# Apobec2 (C->U-editing enzyme APOBEC-2) in Mus musculus

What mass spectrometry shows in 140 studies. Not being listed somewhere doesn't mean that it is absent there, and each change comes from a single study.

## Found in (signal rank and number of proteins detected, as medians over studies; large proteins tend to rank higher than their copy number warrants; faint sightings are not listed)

• gastrocnemius muscle — #100 of 2300 (8 studies, middle half 86 to 120)
• soleus muscle — #170 of 3500 (8 studies, middle half 110 to 310)
• triceps brachii muscle — #130 of 2000 (1 study)
• muscle — #180 of 3500 (3 studies, 160 to 300)
• tibialis anterior muscle — #140 of 1900 (4 studies, 59 to 210)
• skeletal muscle — #240 of 3000 (18 studies, middle half 140 to 460)
• skeletal muscle fibers — #210 of 1200 (2 studies, 100 to 320)
• cardiomyocytes — #340 of 1800 (3 studies, 330 to 1000)
• extensor digitorum longus muscle — #500 of 3400 (2 studies, 79 to 920)
• diaphragm — #690 of 6100 (1 study)
• back skin — #570 of 3600 (1 study)
• left ventricle — #670 of 4800 (5 studies, 390 to 1700)
• muscle-tendon junction — #580 of 3400 (1 study)
• blood plasma — #500 of 2400 (1 study)
• heart — #610 of 3400 (36 studies, middle half 410 to 890)
• right ventricle — #740 of 4800 (4 studies, 400 to 1700)
• muscle stem cells — #900 of 6900 (1 study)
• quadriceps muscle — #630 of 3100 (3 studies, 180 to 670)
• heart infarct border zone — #630 of 2900 (1 study)
• heart left ventricle — #630 of 2500 (8 studies, middle half 530 to 950)
• C2C12 myotubes — #910 of 3700 (4 studies, 200 to 1600)
• cardiac outflow tract — #1200 of 6200 (1 study)
• rectus femoris muscle — #810 of 2700 (1 study)
• tendon — #1000 of 3600 (1 study)
• pelvis — #1300 of 6100 (1 study)
• forepaw — #1100 of 3500 (1 study)
• skin — #1500 of 5500 (2 studies, 1300 to 1800)
• flexor digitorum brevis muscle — #950 of 1700 (1 study)
• left atrium — #1700 of 5300 (2 studies, 740 to 2700)
• brown adipose tissue — #1300 of 3000 (6 studies, 990 to 1700)
• right atrium — #2000 of 5500 (2 studies, 780 to 3100)
• cerebrospinal fluid — #1400 of 2200 (1 study)
• sciatic nerve — #2400 of 6700 (2 studies, 2300 to 2600)
• urine — #1300 of 2000 (1 study)
• forearm bone — #2400 of 6400 (1 study)
• retina — #2700 of 6100 (5 studies, 1700 to 3000)
• bone marrow — #3300 of 7600 (2 studies, 2700 to 3800)
• embryonic stem cells — #3100 of 5800 (4 studies, 2400 to 3300)
• lung — #3000 of 5000 (5 studies, 220 to 4300)
• thoracic aorta — #3800 of 7900 (1 study)
• colon (Mus musculus with Citrobacter rodentium) — #3100 of 4700 (1 study)
• colon — #3800 of 6800 (4 studies, 1800 to 6500)
• primary myoblasts — #3600 of 6000 (1 study)
• epididymal white adipose tissue — #3300 of 4800 (1 study)
• stomach — #4700 of 7700 (1 study)

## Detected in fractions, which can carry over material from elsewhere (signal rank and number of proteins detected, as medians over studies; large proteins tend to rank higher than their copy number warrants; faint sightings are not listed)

• skeletal muscle, insoluble fraction — #66 of 1800 (1 study)
• skeletal muscle, soluble fraction — #91 of 3100 (1 study)
• skeletal muscle, myofibrillar fraction — #92 of 1100 (1 study)
• heart left ventricle, soluble fraction — #450 of 5500 (1 study)
• heart, membranes — #970 of 4900 (1 study)
• lung, nuclear extract — #1600 of 7400 (1 study)

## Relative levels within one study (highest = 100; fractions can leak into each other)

• skeletal muscle 100, heart 19, bone marrow 3, stomach 2

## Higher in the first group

• anti-IgM + IL-4 (40 h) vs naive, in B cells purified from lymph nodes of adult C57BL/6 mice: quantified only in IgM + IL-4 (n=3)
• insulin (10 nM, 6 h) vs untreated, in conditioned serum-free medium of differentiated C2C12 myotubes: 1.5x (n=5)
• D-alpha-hydroxybutyrate vs control, in activated CD8+ T cells isolated from spleen and lymph nodes of mice: 6.5x (n=3)
• wild-type LSD1 rescue vs Lsd1 knockout, in mouse CCE embryonic stem cells: 1.8x (n=4)
• catalytic-mutant LSD1 (A540E/K662A) rescue vs Lsd1 knockout, in mouse CCE embryonic stem cells: 1.3x (n=4)

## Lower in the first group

• TLR9 ligand added vs none, in wild-type B cells stimulated with anti-IgM and anti-CD40, in splenic CD23+ B cells from mice, purified and stimulated in vitro: 1.8x (n=4)
• TLR9 ligand added vs none, in Rock1 knockout B cells stimulated with anti-IgM and anti-CD40, in splenic CD23+ B cells from mice, purified and stimulated in vitro: 1.8x (n=4)
• T-cadherin siRNA vs control siRNA, in C2C12 mouse myotubes: 1.9x (n=4)
• sorafenib vs DMSO, in C2C12 mouse myotubes: 2.8x (n=3)
• pexidartinib (PLX3397) microglia depletion vs untreated control, in cerebrospinal fluid of 3-month-old C57BL/6J mice: 2.4x (n=9)
• 24 h of epiblast-like cell induction vs untreated, in mouse embryonic stem cells (E14TG2a) differentiated towards epiblast-like cells: 2.5x (n=4)
• 48 h of epiblast-like cell induction vs untreated, in mouse embryonic stem cells (E14TG2a) differentiated towards epiblast-like cells: 11x (n=4)
• 72 h of epiblast-like cell induction vs untreated, in mouse embryonic stem cells (E14TG2a) differentiated towards epiblast-like cells: 27x (n=4)
• CHIR99021 only (PD0325901 withdrawn) for 1 day vs 2iL, in mouse E14Tg2a embryonic stem cells: 2.2x (n=3)
• CHIR99021 only (PD0325901 withdrawn) for 3 days vs 2iL, in mouse E14Tg2a embryonic stem cells: 2.9x (n=3)
• XO vs XX wild type, in female 1.8 XX mouse embryonic stem cells: quantified only in XX wild type (n=6)
• Klhl13 and Dusp9 heterozygous deletion vs XX wild type, in female 1.8 XX mouse embryonic stem cells: 2.5x (n=6)
• Lsd1 knockout vs wild type, in mouse CCE embryonic stem cells: 1.9x (n=4)
• Pkp2 conditional knockout vs control, in right ventricle of mice: 1.8x (n=5)
• 5% protein vs 20% protein diet, both high-carbohydrate, wild type, in white adipose tissue of mice: 2.5x (n=4)

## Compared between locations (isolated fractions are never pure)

• type IIa vs type I fibers, in myosin-heavy-chain-immunolabeled, laser-microdissected skeletal muscle fibers from soleus and tibialis anterior of wild-type mice: 2.1x higher (n=13)
• type IIb vs type I fibers, in myosin-heavy-chain-immunolabeled, laser-microdissected skeletal muscle fibers from soleus and tibialis anterior of wild-type mice: 1.5x higher (n=15)